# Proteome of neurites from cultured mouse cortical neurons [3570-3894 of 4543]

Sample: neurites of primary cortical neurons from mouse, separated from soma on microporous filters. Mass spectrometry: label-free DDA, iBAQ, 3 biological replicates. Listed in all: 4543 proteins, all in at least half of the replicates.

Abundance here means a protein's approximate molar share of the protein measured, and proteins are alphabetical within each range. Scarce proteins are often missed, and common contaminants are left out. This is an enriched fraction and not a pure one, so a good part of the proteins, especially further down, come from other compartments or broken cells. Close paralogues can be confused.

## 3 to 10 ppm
- 2310061I04Rik
- Aaas
- Aatk
- Abcb7
- Abcf1
- Abcg2
- Abhd5
- Acadl
- Acadm
- Acot8
- Acsl5
- Acvr2a
- Adamts3
- Adcy2
- Adcy5
- Adgrb1
- Akap1
- Akr1b10
- Alg9
- Amz2
- Anapc4
- Anapc7
- Ankrd44
- Anks1b
- Ano8
- Apool
- Asah1
- Ascc2
- Atg13
- Atp11b
- Atrnl1
- Aup1
- Begain
- Brd7
- Cacna1a
- Cadps2
- Calcoco1
- Capn10
- Carmil1
- Carmil2
- Casp7
- Ccar2
- Ccdc85c
- Ccn1
- Cdh8
- Cdk11b
- Cdk17
- Cluh
- Cnn3
- Cnnm4
- Cnot2
- Cnot3
- Cntn3
- Cntn5
- Cog5
- Cog7
- Csmd1
- Cstf2
- Cybc1
- Cyp4x1
- Dars2
- Dclk1
- Dcun1d3
- Ddx19a
- Dennd10
- Dgkg
- Dgkh
- Dgkq
- Dhps
- Diaph2
- Dlgap2
- Dmxl1
- Dnajb12
- Dock11
- Dok4
- Dpy19l1
- Dst
- Dvl1
- Dym
- Echdc1
- Eci2
- Edc4
- Ei24
- Eif2a
- Eif4e2
- Emc2
- Emc4
- Emc7
- Etnk1
- Ezr
- Fah
- Fam98a
- Fcho2
- Fchsd1
- Fhip2a
- Fkbp15
- Flrt2
- Fmnl1
- Fubp1
- Fxr2
- Gabra2
- Garem1
- Gas7
- Gdap2
- Get1
- Gga2
- Ghitm
- Gla
- Glg1
- Gprasp1
- Gramd4
- Gstm1
- H2bu2/H2bc26/H2bc21
- Hax1
- Hcfc1
- Hcn2
- Hcn4
- Hdac1
- Hmbs
- Hs1bp3
- Iars1
- Ica1l
- Ids
- Ift27
- Ikbkg
- Ilvbl
- Ip6k1
- Ireb2
- Jph1
- Kcna1
- Kcnd3
- Kcnj4
- Kctd10
- Kctd17
- Kif1b
- Klhl6
- Ksr1
- Ksr2
- Kyat1
- L2hgdh
- Lama1
- Ldlr
- Lims1
- Llgl1
- Lmtk2
- Lmtk3
- Lrrc4
- Lrrtm1
- Ltn1
- Lurap1
- Luzp2
- Maea
- Map3k10
- Map6d1
- Mapk7
- Mapkap1
- Mars2
- Mb21d2
- Mbp
- Mccc1
- Mctp1
- Mdga1
- Mdga2
- Mest
- Mgat5
- Micall1
- Miga2
- Mios
- Mkln1
- Mlf2
- Mon1b
- Mprip
- Mroh1
- Mrpl17
- Mrpl2
- Mrpl3
- Mrpl38
- Mrpl39
- Mrps24
- Msto1
- Mtmr6
- Mylk
- Nadk2
- Ndufaf1
- Nebl
- Nek7
- Nol3
- Nrbp1
- Nudt16
- Nudt17
- Nup155
- Nup58
- Nup93
- Nyap2
- Odr4
- Osbpl11
- Otulin
- Oxnad1
- P33monox
- Paip1
- Pald1
- Pank2
- Parva
- Pcdhac2
- Pcdhb6
- Pgs1
- Phf5a
- Plbd2
- Plekha5
- Plpp6
- Pnkd
- Poldip2
- Ppil3
- Ppip5k2
- Ppp1r12c
- Preb
- Prmt7
- Prp4k
- Prrt3
- Psen2/Psen1
- Ptpro
- Ptprr
- Pts
- Ptx3
- Pxk
- Pycr1
- Qars1
- Qrsl1
- Qtrt1
- Rab15
- Rab36
- Ranbp10
- Rela
- Reln
- Reps2
- Rgs14
- Rhot2
- Ric8b
- Rims1
- Rims4
- Rin1
- Rnf31
- Robo1
- Rps6ka1
- Rps6ka3
- Rtl8b
- Rusf1
- Sars2
- Sbf2
- Scly
- Sec61a1
- Sema4b
- Setd3
- Sgsm2
- Shisa9
- Skt
- Slc25a14
- Slc25a29
- Slc25a42
- Slc44a2
- Slc4a3
- Slc6a8
- Slc6a9
- Slc7a3
- Slitrk1
- Snrnp70
- Spg7
- Sphkap
- Spin1
- Spry2
- Sptbn4
- Srp14
- Ss18l1
- Stard4
- Stard7
- Stat2
- Stat3
- Stim1
- Stn1
- Stox2
- Strada
- Stx5
- Syngap1
- Tbc1d15
- Tbc1d22a
- Tbc1d25
- Tbc1d7
- Tbcel
- Tbk1
- Tex2
- Thumpd1
- Tjp1
- Tmem38a
- Tmem63b
- Tnc
- Tnfrsf21
- Tpmt
- Traf3
- Ttpal
- Uap1l1
- Ubap1
- Ubr2
- Ufsp2
- Ulk2
- Unc5a
- Usp19
- Usp46
- Usp8
- Uxs1
- Vps13a
- Vps9d1
- Washc4
- Wdr5
- Wdr81
- Wwp1
- Xpnpep3
- Xpo5
- Xpr1
- Ybx3
- Ydjc
- Ythdc2
- Zc3h15
- Zdhhc9
- Znf598
- Zw10